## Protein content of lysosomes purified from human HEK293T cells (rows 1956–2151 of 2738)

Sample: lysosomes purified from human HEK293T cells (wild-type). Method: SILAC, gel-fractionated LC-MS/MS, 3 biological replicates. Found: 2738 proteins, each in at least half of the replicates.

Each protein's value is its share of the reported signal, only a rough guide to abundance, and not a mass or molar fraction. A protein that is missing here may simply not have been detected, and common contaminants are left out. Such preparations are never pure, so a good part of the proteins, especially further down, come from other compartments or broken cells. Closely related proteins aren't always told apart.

| Rank | Symbol | Protein name | Abundance (ppm) | Detected in | Usual location |
| --- | --- | --- | --- | --- | --- |
| 1956 | ABHD17A | Alpha/beta hydrolase domain-containing protein 17A | 18 | 3/3 | cell membrane and endosome membrane |
| 1957 | STAG2 | Cohesin subunit SA-2 | 17 | 3/3 | nucleus and chromosome |
| 1958 | USP47 | Ubiquitin carboxyl-terminal hydrolase 47 | 17 | 3/3 | cytoplasm |
| 1959 | AHNAK | Neuroblast differentiation-associated protein AHNAK | 17 | 3/3 | nucleus |
| 1960 | NOTCH3 | Neurogenic locus notch homolog protein 3 | 17 | 3/3 | cell membrane and nucleus |
| 1961 | ADCY9 | Adenylate cyclase type 9 | 17 | 2/3 | cell membrane |
| 1962 | RAI14 | Ankycorbin | 17 | 3/3 | cytoplasm and cytoskeleton |
| 1963 | SPINT2 | Kunitz-type protease inhibitor 2 | 17 | 3/3 | cell membrane and cytoplasm |
| 1964 | SMARCC2 | SWI/SNF complex subunit SMARCC2 | 17 | 3/3 | nucleus |
| 1965 | PDK3 | [Pyruvate dehydrogenase (acetyl-transferring)] kinase isozyme 3, mitochondrial | 17 | 3/3 | mitochondrion |
| 1966 | CUTA | Protein CutA | 17 | 2/3 |  |
| 1967 | WASH6P | WAS protein family homolog 6 | 17 | 3/3 | early endosome membrane and recycling endosome membrane |
| 1968 | SLK | STE20-like serine/threonine-protein kinase | 17 | 3/3 | cytoplasm |
| 1969 | GCSH | Glycine cleavage system H protein, mitochondrial | 17 | 3/3 | mitochondrion |
| 1970 | PRPF8 | Pre-mRNA-processing-splicing factor 8 | 17 | 3/3 | nucleus |
| 1971 | MTARC1 | Mitochondrial amidoxime-reducing component 1 | 17 | 3/3 | mitochondrion and membrane |
| 1972 | GSPT1 | Eukaryotic peptide chain release factor GTP-binding subunit ERF3A | 17 | 2/3 |  |
| 1973 | GMPS | GMP synthase [glutamine-hydrolyzing] | 17 | 3/3 | cytoplasm and cytosol |
| 1974 | VPS45 | Vacuolar protein sorting-associated protein 45 | 17 | 3/3 | Golgi and endosome membrane |
| 1975 | TOR1AIP2 | Torsin-1A-interacting protein 2 | 17 | 2/3 | endoplasmic reticulum and nucleus |
| 1976 | ARMC6 | Armadillo repeat-containing protein 6 | 17 | 2/3 |  |
| 1977 | CYFIP2 | Cytoplasmic FMR1-interacting protein 2 | 17 | 3/3 | cytoplasm and nucleus |
| 1978 | FAM171A1 | Protein FAM171A1 | 17 | 3/3 | cell membrane |
| 1979 | GET3 | ATPase GET3 | 17 | 3/3 | cytoplasm and endoplasmic reticulum |
| 1980 | PFKL | ATP-dependent 6-phosphofructokinase, liver type | 17 | 2/3 | cytoplasm |
| 1981 | DMXL2 | DmX-like protein 2 | 17 | 3/3 | cytoplasmic vesicle and secretory vesicle |
| 1982 | TTLL12 | Tubulin--tyrosine ligase-like protein 12 | 17 | 3/3 | cytoplasm and midbody |
| 1983 | PODXL | Podocalyxin | 17 | 3/3 | apical cell membrane and cell projection |
| 1984 | CCNY | Cyclin-Y | 17 | 3/3 | cell membrane and nucleus |
| 1985 | PLEKHH3 | Pleckstrin homology domain-containing family H member 3 | 16 | 3/3 |  |
| 1986 | SLC9A1 | Sodium/hydrogen exchanger 1 | 16 | 3/3 | cell membrane and basolateral cell membrane |
| 1987 | RABGGTB | Geranylgeranyl transferase type-2 subunit beta | 16 | 3/3 |  |
| 1988 | STON2 | Stonin-2 | 16 | 3/3 | cytoplasm and membrane |
| 1989 | SLC7A6 | Y+L amino acid transporter 2 | 16 | 3/3 | cell membrane |
| 1990 | SPRYD7 | SPRY domain-containing protein 7 | 16 | 3/3 |  |
| 1991 | RSU1 | Ras suppressor protein 1 | 16 | 2/3 |  |
| 1992 | CLCN5 | H(+)/Cl(-) exchange transporter 5 | 16 | 3/3 | Golgi and endosome membrane |
| 1993 | NOA1 | Nitric oxide-associated protein 1 | 16 | 3/3 | mitochondrion |
| 1994 | HSPA14 | Heat shock 70 kDa protein 14 | 16 | 3/3 | cytoplasm and cytosol |
| 1995 | RINT1 | RAD50-interacting protein 1 | 16 | 3/3 | cytoplasm and endoplasmic reticulum |
| 1996 | CC2D1A | Coiled-coil and C2 domain-containing protein 1A | 16 | 3/3 | cytoplasm and nucleus |
| 1997 | RPL21 | Large ribosomal subunit protein eL21 | 16 | 3/3 | cytoplasm and cytosol |
| 1998 | GALNT7 | N-acetylgalactosaminyltransferase 7 | 16 | 3/3 | Golgi |
| 1999 | DTNA | Dystrobrevin alpha | 16 | 3/3 | cytoplasm and synapse |
| 2000 | SDC2 | Syndecan-2 | 16 | 3/3 | membrane |
| 2001 | PTPRK | protein-tyrosine-phosphatase | 16 | 3/3 |  |
| 2002 | SNX17 | Sorting nexin-17 | 16 | 3/3 | cytoplasm and early endosome |
| 2003 | SLC33A1 | Acetyl-coenzyme A transporter 1 | 16 | 2/3 | endoplasmic reticulum |
| 2004 | MRPL24 | Large ribosomal subunit protein uL24m | 16 | 3/3 | mitochondrion |
| 2005 | ARMCX3 | Armadillo repeat-containing X-linked protein 3 | 16 | 3/3 | mitochondrion and cytoplasm |
| 2006 | NOP58 | Nucleolar protein 58 | 16 | 2/3 | nucleus and nucleolus |
| 2007 | CNNM4 | Metal transporter CNNM4 | 16 | 3/3 | cell membrane |
| 2008 | CD55 | Complement decay-accelerating factor | 16 | 3/3 | cell membrane and secreted |
| 2009 | STRN | Striatin | 16 | 3/3 | cytoplasm and membrane |
| 2010 | EIF2S2 | Eukaryotic translation initiation factor 2 subunit 2 | 16 | 3/3 | cytoplasm and cytosol |
| 2011 | P4HA2 | Prolyl 4-hydroxylase subunit alpha-2 | 15 | 3/3 | endoplasmic reticulum |
| 2012 | GPR161 | G-protein coupled receptor 161 | 15 | 2/3 | cell projection and cilium membrane |
| 2013 | AKAP1 | A-kinase anchor protein 1, mitochondrial | 15 | 3/3 | mitochondrion |
| 2014 | ACAD9 | Complex I assembly factor ACAD9, mitochondrial | 15 | 3/3 | mitochondrion |
| 2015 | PTPRJ | Receptor-type tyrosine-protein phosphatase eta | 15 | 3/3 | cell membrane and cell projection |
| 2016 | PPIL1 | Peptidyl-prolyl cis-trans isomerase-like 1 | 15 | 3/3 | nucleus |
| 2017 | MIB1 | E3 ubiquitin-protein ligase MIB1 | 15 | 3/3 | cytoplasm and cytoskeleton |
| 2018 | U2AF2 | Splicing factor U2AF 65 kDa subunit | 15 | 3/3 | nucleus |
| 2019 | SPRED1 | Sprouty-related, EVH1 domain-containing protein 1 | 15 | 2/3 | cell membrane and membrane |
| 2020 | PIN1 | Peptidyl-prolyl cis-trans isomerase NIMA-interacting 1 | 15 | 2/3 | nucleus and cytoplasm |
| 2021 | MPP1 | 55 kDa erythrocyte membrane protein | 15 | 2/3 | cell membrane and cell projection |
| 2022 | SLC1A4 | Neutral amino acid transporter A | 15 | 3/3 | membrane and melanosome |
| 2023 | ERG28 | Ergosterol biosynthetic protein 28 homolog | 15 | 2/3 | endoplasmic reticulum |
| 2024 | CUL4B | Cullin-4B | 15 | 2/3 | cytoplasm and nucleus |
| 2025 | CUX1 | Protein CASP | 15 | 3/3 | Golgi |
| 2026 | ATG101 | Autophagy-related protein 101 | 15 | 3/3 | cytoplasm and preautophagosomal structure |
| 2027 | FHOD1 | FH1/FH2 domain-containing protein 1 | 15 | 3/3 | cytoplasm and cytoskeleton |
| 2028 | ATG3 | Ubiquitin-like-conjugating enzyme ATG3 | 15 | 3/3 | cytoplasm |
| 2029 | EFTUD2 | 116 kDa U5 small nuclear ribonucleoprotein component | 15 | 3/3 | nucleus |
| 2030 | PSMD14 | 26S proteasome non-ATPase regulatory subunit 14 | 15 | 3/3 |  |
| 2031 | AP3S1 | AP-3 complex subunit sigma-1 | 15 | 3/3 | Golgi and cytoplasmic vesicle membrane |
| 2032 | TBC1D9B | TBC1 domain family member 9B | 15 | 3/3 | membrane |
| 2033 | TRABD | TraB domain-containing protein | 15 | 3/3 |  |
| 2034 | GTF3C4 | General transcription factor 3C polypeptide 4 | 15 | 3/3 | nucleus |
| 2035 | MLF2 | Myeloid leukemia factor 2 | 15 | 3/3 | cytoplasm and nucleus |
| 2036 | MRPS34 | Small ribosomal subunit protein mS34 | 15 | 3/3 | mitochondrion |
| 2037 | AP1S1 | AP-1 complex subunit sigma-1A | 15 | 3/3 | Golgi and cytoplasmic vesicle membrane |
| 2038 | PSMD1 | 26S proteasome non-ATPase regulatory subunit 1 | 15 | 3/3 |  |
| 2039 | LINGO1 | Leucine-rich repeat and immunoglobulin-like domain-containing nogo receptor-interacting protein 1 | 15 | 2/3 | cell membrane |
| 2040 | NAGPA | N-acetylglucosamine-1-phosphodiester alpha-N-acetylglucosaminidase | 15 | 3/3 | Golgi |
| 2041 | HAT1 | Histone acetyltransferase type B catalytic subunit | 15 | 2/3 | nucleus and mitochondrion |
| 2042 | ABHD10 | Palmitoyl-protein thioesterase ABHD10, mitochondrial | 15 | 3/3 | mitochondrion |
| 2043 | NF2 | Merlin | 14 | 3/3 | cell projection and filopodium membrane |
| 2044 | TPD52 | Tumor protein D52 | 14 | 3/3 |  |
| 2045 | KIFBP | KIF-binding protein | 14 | 3/3 | cytoplasm and cytoskeleton |
| 2046 | STXBP5 | Syntaxin-binding protein 5 | 14 | 3/3 | cytoplasm and cell membrane |
| 2047 | KCNJ4 | Inward rectifier potassium channel 4 | 14 | 3/3 | cell membrane and postsynaptic cell membrane |
| 2048 | FGFR4 | Fibroblast growth factor receptor 4 | 14 | 3/3 | cell membrane and endosome |
| 2049 | UBQLN4 | Ubiquilin-4 | 14 | 2/3 | nucleus and cytoplasm |
| 2050 | TAMM41 | Phosphatidate cytidylyltransferase, mitochondrial | 14 | 3/3 | mitochondrion |
| 2051 | PGAM2 | Phosphoglycerate mutase 2 | 14 | 2/3 |  |
| 2052 | SLC5A3 | Sodium/myo-inositol cotransporter | 14 | 3/3 | apical cell membrane and basolateral cell membrane |
| 2053 | LRSAM1 | E3 ubiquitin-protein ligase LRSAM1 | 14 | 3/3 | cytoplasm |
| 2054 | COCH | Cochlin | 14 | 3/3 | secreted and extracellular space |
| 2055 | SIRT2 | NAD-dependent protein deacetylase sirtuin-2 | 14 | 3/3 | nucleus and cytoplasm |
| 2056 | ADAM9 | Disintegrin and metalloproteinase domain-containing protein 9 | 14 | 3/3 | cell membrane and secreted |
| 2057 | UXS1 | UDP-glucuronic acid decarboxylase 1 | 14 | 3/3 | Golgi |
| 2058 | MAVS | Mitochondrial antiviral-signaling protein | 14 | 3/3 | mitochondrion and peroxisome |
| 2059 | FAR2 | Fatty acyl-CoA reductase 2 | 14 | 3/3 | peroxisome |
| 2060 | NT5C3A | Cytosolic 5'-nucleotidase 3A | 14 | 3/3 | cytoplasm and endoplasmic reticulum |
| 2061 | MAN2A1 | Alpha-mannosidase 2 | 14 | 3/3 | Golgi |
| 2062 | PLAA | Phospholipase A-2-activating protein | 14 | 3/3 | nucleus and cytoplasm |
| 2063 | CD99 | CD99 antigen | 14 | 3/3 | membrane |
| 2064 | LZTFL1 | Leucine zipper transcription factor-like protein 1 | 14 | 3/3 | cytoplasm |
| 2065 | SPRY2 | Protein sprouty homolog 2 | 14 | 3/3 | cytoplasm and cytoskeleton |
| 2066 | CARS1 | Cysteine--tRNA ligase, cytoplasmic | 14 | 3/3 | cytoplasm |
| 2067 | SLC12A6 | Solute carrier family 12 member 6 | 14 | 3/3 | cell membrane and basolateral cell membrane |
| 2068 | SEMA4C | Semaphorin-4C | 14 | 3/3 | postsynaptic density membrane and cytoplasmic vesicle |
| 2069 | AASDHPPT | L-aminoadipate-semialdehyde dehydrogenase-phosphopantetheinyl transferase | 14 | 3/3 | cytoplasm and cytosol |
| 2070 | ITGAV | Integrin alpha-V | 14 | 3/3 | cell membrane and cell junction |
| 2071 | PPAT | Amidophosphoribosyltransferase | 14 | 3/3 |  |
| 2072 | RNF34 | E3 ubiquitin-protein ligase RNF34 | 14 | 2/3 | cell membrane and endomembrane system |
| 2073 | PUF60 | Poly(U)-binding-splicing factor PUF60 | 13 | 3/3 | nucleus |
| 2074 | ABCB7 | Iron-sulfur clusters transporter ABCB7, mitochondrial | 13 | 3/3 | mitochondrion |
| 2075 | LNX2 | Ligand of Numb protein X 2 | 13 | 3/3 |  |
| 2076 | MPDU1 | Mannose-P-dolichol utilization defect 1 protein | 13 | 2/3 | membrane |
| 2077 | NSFL1C | NSFL1 cofactor p47 | 13 | 3/3 | nucleus and Golgi |
| 2078 | COL6A1 | Collagen alpha-1(VI) chain | 13 | 3/3 | secreted and extracellular space |
| 2079 | NXF1 | Nuclear RNA export factor 1 | 13 | 2/3 | nucleus and nucleoplasm |
| 2080 | MKLN1 | Muskelin | 13 | 2/3 | cytoplasm and cytosol |
| 2081 | PBX1 | Pre-B-cell leukemia transcription factor 1 | 13 | 2/3 | nucleus |
| 2082 | BET1L | BET1-like protein | 13 | 3/3 | Golgi |
| 2083 | MRPS18B | Small ribosomal subunit protein mS40 | 13 | 3/3 | mitochondrion |
| 2084 | MTR | Methionine synthase | 13 | 3/3 | cytoplasm |
| 2085 | FAM8A1 | Protein FAM8A1 | 13 | 3/3 | membrane |
| 2086 | APOO | MICOS complex subunit MIC26 | 13 | 2/3 | mitochondrion and secreted |
| 2087 | TP53BP1 | TP53-binding protein 1 | 13 | 3/3 | nucleus and chromosome |
| 2088 | MFSD14B | Hippocampus abundant transcript-like protein 1 | 13 | 3/3 | membrane |
| 2089 | PTDSS2 | Phosphatidylserine synthase 2 | 13 | 3/3 | endoplasmic reticulum |
| 2090 | P3H4 | Endoplasmic reticulum protein SC65 | 13 | 3/3 | endoplasmic reticulum |
| 2091 | SRP14 | Signal recognition particle 14 kDa protein | 13 | 2/3 | cytoplasm |
| 2092 | NEDD4L | E3 ubiquitin-protein ligase NEDD4-like | 13 | 3/3 | cytoplasm and Golgi |
| 2093 | ACADVL | Very long-chain specific acyl-CoA dehydrogenase, mitochondrial | 13 | 2/3 | mitochondrion |
| 2094 | ARFGAP1 | ADP-ribosylation factor GTPase-activating protein 1 | 13 | 2/3 | cytoplasm and Golgi |
| 2095 | SLC19A2 | Thiamine transporter 1 | 13 | 3/3 | cell membrane |
| 2096 | TMEM51 | Transmembrane protein 51 | 13 | 3/3 | membrane |
| 2097 | SUSD6 | Sushi domain-containing protein 6 | 13 | 3/3 | membrane |
| 2098 | RETREG2 | Reticulophagy regulator 2 | 13 | 3/3 | endoplasmic reticulum |
| 2099 | TRIP12 | E3 ubiquitin-protein ligase TRIP12 | 13 | 3/3 | nucleus and nucleoplasm |
| 2100 | PDE12 | 2',5'-phosphodiesterase 12 | 13 | 3/3 | mitochondrion |
| 2101 | GET4 | Golgi to ER traffic protein 4 homolog | 13 | 3/3 | cytoplasm and cytosol |
| 2102 | GCDH | Glutaryl-CoA dehydrogenase, mitochondrial | 13 | 3/3 | mitochondrion |
| 2103 | PSMD3 | 26S proteasome non-ATPase regulatory subunit 3 | 13 | 3/3 |  |
| 2104 | PDAP1 | 28 kDa heat- and acid-stable phosphoprotein | 13 | 3/3 |  |
| 2105 | GPX1 | Glutathione peroxidase 1 | 13 | 3/3 | cytoplasm and mitochondrion |
| 2106 | IKBKG | NF-kappa-B essential modulator | 13 | 3/3 | cytoplasm and nucleus |
| 2107 | CNOT1 | CCR4-NOT transcription complex subunit 1 | 13 | 3/3 | cytoplasm and p-body |
| 2108 | ARFIP1 | Arfaptin-1 | 13 | 3/3 | Golgi |
| 2109 | PTPN13 | Tyrosine-protein phosphatase non-receptor type 13 | 13 | 3/3 | cytoplasm and cytoskeleton |
| 2110 | PDCD2 | Programmed cell death protein 2 | 12 | 2/3 | nucleus |
| 2111 | SLC4A7 | Anion exchange protein | 12 | 3/3 |  |
| 2112 | UBE2V2 | Ubiquitin-conjugating enzyme E2 variant 2 | 12 | 3/3 |  |
| 2113 | MYCBP2 | E3 ubiquitin-protein ligase MYCBP2 | 12 | 3/3 | nucleus and cell projection |
| 2114 | IPO9 | Importin-9 | 12 | 3/3 | cytoplasm and nucleus |
| 2115 | PGS1 | CDP-diacylglycerol--glycerol-3-phosphate 3-phosphatidyltransferase, mitochondrial | 12 | 3/3 | mitochondrion |
| 2116 | TOR1B | Torsin-1B | 12 | 2/3 | endoplasmic reticulum and nucleus |
| 2117 | PSMB7 | Proteasome subunit beta type-7 | 12 | 3/3 | cytoplasm and nucleus |
| 2118 | COPS3 | COP9 signalosome complex subunit 3 | 12 | 3/3 | cytoplasm and nucleus |
| 2119 | ATP11A | Phospholipid-transporting ATPase IH | 12 | 3/3 | cell membrane and early endosome |
| 2120 | HINT2 | Adenosine 5'-monophosphoramidase HINT2 | 12 | 3/3 | mitochondrion |
| 2121 | LMBRD2 | G-protein coupled receptor-associated protein LMBRD2 | 12 | 3/3 | cell membrane |
| 2122 | SH3GLB1 | Endophilin-B1 | 12 | 3/3 | cytoplasm and Golgi |
| 2123 | SDF2L1 | Stromal cell-derived factor 2-like protein 1 | 12 | 2/3 | endoplasmic reticulum |
| 2124 | RAB34 | Ras-related protein Rab-34 | 12 | 3/3 | cytoplasm and Golgi |
| 2125 | NUDT21 | Cleavage and polyadenylation specificity factor subunit 5 | 12 | 2/3 | nucleus and cytoplasm |
| 2126 | TRIM32 | E3 ubiquitin-protein ligase TRIM32 | 12 | 3/3 | cytoplasm and mitochondrion |
| 2127 | RER1 | Protein RER1 | 12 | 3/3 | Golgi |
| 2128 | ARVCF | Splicing regulator ARVCF | 12 | 3/3 | cell junction and adherens junction |
| 2129 | ENDOD1 | Endonuclease domain-containing 1 protein | 12 | 3/3 | secreted |
| 2130 | TMEM175 | Endosomal/lysosomal proton channel TMEM175 | 12 | 2/3 | endosome membrane and lysosome |
| 2131 | ADGRL1 | Adhesion G protein-coupled receptor L1 | 12 | 3/3 | cell membrane and cell projection |
| 2132 | MAGT1 | Dolichyl-diphosphooligosaccharide--protein glycosyltransferase subunit MAGT1 | 12 | 2/3 | cell membrane and endoplasmic reticulum |
| 2133 | AARS2 | Alanine--tRNA ligase, mitochondrial | 12 | 3/3 | mitochondrion |
| 2134 | WASF1 | Actin-binding protein WASF1 | 12 | 2/3 | cytoplasm and cytoskeleton |
| 2135 | OSBPL8 | Oxysterol-binding protein-related protein 8 | 12 | 3/3 | endoplasmic reticulum and nucleus |
| 2136 | MFSD14A | Hippocampus abundant transcript 1 protein | 12 | 3/3 | membrane |
| 2137 | UBE2O | (E3-independent) E2 ubiquitin-conjugating enzyme | 12 | 3/3 | cytoplasm and nucleus |
| 2138 | C3orf80 | Uncharacterized membrane protein C3orf80 | 12 | 3/3 | membrane |
| 2139 | BASP1 | Brain acid soluble protein 1 | 12 | 2/3 | cell membrane and cell projection |
| 2140 | DLG5 | Disks large homolog 5 | 12 | 3/3 | cell junction and cell membrane |
| 2141 | MICAL3 | [F-actin]-monooxygenase MICAL3 | 12 | 3/3 | cytoplasm and cell cortex |
| 2142 | ACSL1 | Long-chain-fatty-acid--CoA ligase 1 | 12 | 2/3 | mitochondrion and peroxisome |
| 2143 | BNIP3L | BCL2/adenovirus E1B 19 kDa protein-interacting protein 3-like | 12 | 2/3 | nucleus and endoplasmic reticulum |
| 2144 | PC | Pyruvate carboxylase, mitochondrial | 12 | 3/3 | mitochondrion |
| 2145 | MBOAT7 | Membrane-bound acylglycerophosphatidylinositol O-acyltransferase MBOAT7 | 12 | 3/3 | endoplasmic reticulum |
| 2146 | NAXE | NAD(P)H-hydrate epimerase | 12 | 3/3 | mitochondrion and secreted |
| 2147 | TRIM4 | E3 ubiquitin-protein ligase TRIM4 | 12 | 3/3 | cytoplasm |
| 2148 | KLC1 | Kinesin light chain 1 | 12 | 3/3 | cell projection and growth cone |
| 2149 | GPR180 | Integral membrane protein GPR180 | 12 | 3/3 | membrane |
| 2150 | MAP2K2 | Dual specificity mitogen-activated protein kinase kinase 2 | 12 | 3/3 | cytoplasm and membrane |
| 2151 | PPP5C | Serine/threonine-protein phosphatase 5 | 12 | 2/3 | nucleus and cytoplasm |